**Rattus norvegicus Ap1m1, AP-1 complex subunit mu-1**

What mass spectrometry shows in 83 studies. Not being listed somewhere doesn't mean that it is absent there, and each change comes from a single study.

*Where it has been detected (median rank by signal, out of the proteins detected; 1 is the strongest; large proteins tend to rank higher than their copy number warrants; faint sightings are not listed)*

  cultured neuronal cells	rank 530 of 6300 (1 study)
  spermatocytes	rank 480 of 4300 (1 study)
  spermatids	rank 520 of 4200 (1 study)
  Sertoli cells	rank 580 of 4400 (1 study)
  lateral septum	rank 580 of 3800 (1 study)
  NR8383 cells	rank 690 of 3700 (2 studies, 550 to 820)
  neurointermediate lobe of pituitary	rank 1100 of 7400 (2 studies, 880 to 1300)
  bone marrow mesenchymal stromal cells	rank 1100 of 7300 (1 study)
  nucleus accumbens	rank 1000 of 5900 (2 studies, 830 to 1200)
  lung	rank 990 of 5100 (3 studies, 490 to 1700)
  NR8383 macrophages	rank 500 of 1300 (1 study)
  PC12 cells	rank 860 of 3600 (3 studies, 400 to 1900)
  cerebellum molecular layer	rank 1000 of 5100 (1 study)
  thymus	rank 910 of 3800 (1 study)
  primitive heart tube	rank 1300 of 7100 (1 study)
  cerebellar white matter	rank 1100 of 4900 (1 study)
  heart primordium	rank 1400 of 7200 (1 study)
  R28 cells	rank 1100 of 4200 (1 study)
  medial amygdala	rank 1100 of 4500 (1 study)
  cortical neurons	rank 980 of 3300 (2 studies, 530 to 1400)
  spinal dorsal horn	rank 700 of 1700 (1 study)
  hippocampus	rank 1200 of 4400 (9 studies, middle half 930 to 1200)
  glomerulus	rank 1400 of 6200 (1 study)
  brain	rank 1000 of 3200 (9 studies, middle half 940 to 1200)
  INS-1 832/13 cells	rank 1000 of 3200 (1 study)
  frontal cortex	rank 1400 of 5800 (2 studies)
  INS-1 cells	rank 1300 of 5000 (1 study)
  medial prefrontal cortex	rank 1200 of 4500 (1 study)
  INS-1E cells	rank 1500 of 6300 (2 studies, 1400 to 1500)
  cardiomyocytes	rank 1200 of 4000 (3 studies, 980 to 2100)
  heart ventricle	rank 890 of 2100 (1 study)
  kidney tubules	rank 1500 of 5900 (1 study)
  spinal cord	rank 1600 of 6200 (3 studies, 1300 to 2300)
  spleen	rank 1000 of 2600 (1 study)
  submandibular gland	rank 1400 of 4700 (1 study)
  testis	rank 1100 of 3000 (4 studies, 850 to 1700)
  right atrium	rank 1600 of 5700 (1 study)
  oligodendrocyte precursor cells	rank 1300 of 3400 (1 study)
  trigeminal ganglion	rank 1500 of 4800 (1 study)
  left atrium	rank 1700 of 5600 (1 study)
  cardiac fibroblasts	rank 1200 of 2800 (1 study)
  RCS cells	rank 1300 of 3400 (1 study)
  neocortex	rank 1300 of 3300 (1 study)
  liver	rank 1400 of 3300 (12 studies, middle half 1200 to 1600)
  kidney	rank 1500 of 4000 (6 studies, 930 to 1800)
  urine	rank 1100 of 1900 (1 study)
  atrial cardiomyocytes	rank 1800 of 4400 (1 study)
  right ventricle	rank 2000 of 5300 (1 study)
  heart left ventricle	rank 1700 of 3400 (3 studies, 1100 to 2100)
  heart	rank 1900 of 4500 (6 studies, 1200 to 3000)
  left ventricle	rank 2100 of 5400 (1 study)
  astrocytes	rank 1800 of 3700 (1 study)
  prostate	rank 2100 of 3900 (1 study)
  cerebral cortex	rank 2400 of 3900 (1 study)
  skeletal muscle	rank 2300 of 3400 (1 study)

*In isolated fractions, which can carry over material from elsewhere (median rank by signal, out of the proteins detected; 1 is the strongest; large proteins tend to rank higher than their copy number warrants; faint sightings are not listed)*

  PC12 cells, culture medium	rank 400 of 1900 (1 study)
  cultured neuronal cells, culture medium	rank 580 of 2900 (1 study)
  cultured neurons, membranes	rank 600 of 2300 (1 study)
  INS-1E cells, cytoplasm	rank 1100 of 6800 (1 study)
  INS-1E cells, membranes	rank 1400 of 9300 (1 study)
  INS-1E cells, nucleus	rank 1500 of 9300 (1 study)
  frontal cortex, synaptosomes	rank 1400 of 6700 (1 study)
  liver, microsomes	rank 1400 of 5400 (1 study)

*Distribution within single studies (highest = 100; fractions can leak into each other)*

  testis 100, brain 99, kidney 84, liver 66, down to heart 23
  testis 100, kidney 98, lung 87, skeletal muscle 45

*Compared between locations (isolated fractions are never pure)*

  brain vs liver, in Rattus norvegicus: 1.6x higher (n=3)
  skeletal muscle vs liver, both fresh frozen, in Rattus norvegicus: 2.4x lower (n=4)
  leg muscle vs kidney, in Rattus norvegicus: 2x lower (n=4)